Transcriptional regulator, GntR family (PP_4277) in Pseudomonas putida [Q88F22]

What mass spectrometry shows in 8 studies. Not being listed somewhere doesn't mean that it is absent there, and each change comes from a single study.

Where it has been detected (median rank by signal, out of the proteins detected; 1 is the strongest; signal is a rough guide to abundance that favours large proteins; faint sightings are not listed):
cultured cells — no. 1300 of 2000 (7 studies, 970 to 2000)

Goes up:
p-coumarate added to D-alanine and L-malate vs D-alanine and L-malate alone — engineered Pseudomonas putida KT2440 strain grown in M9 minimal medium — 3.3-fold (n=3)

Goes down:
CRISPRi of PP_0813, PP_0814, PP_1769 vs control strain — Pseudomonas putida KT2440 isoprenol-producing CRISPRi strains — 1.8-fold (n=3)